== Oryza sativa Os02g0234500 Os02g0234500 protein ==

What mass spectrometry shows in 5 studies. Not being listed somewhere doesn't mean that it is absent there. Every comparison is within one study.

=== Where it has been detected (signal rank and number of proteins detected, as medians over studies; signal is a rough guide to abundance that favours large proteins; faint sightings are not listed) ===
- leaf	#560 of 7500 (3 studies, 360 to 2000)
- seedling	#680 of 4200 (1 study)
- shoot (Oryza sativa with Rhizoctonia solani)	#1500 of 4300 (1 study)
- shoot	#1500 of 4300 (1 study)

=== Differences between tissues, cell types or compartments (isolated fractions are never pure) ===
- seed vs leaf, in Oryza sativa: 13× lower (n=3)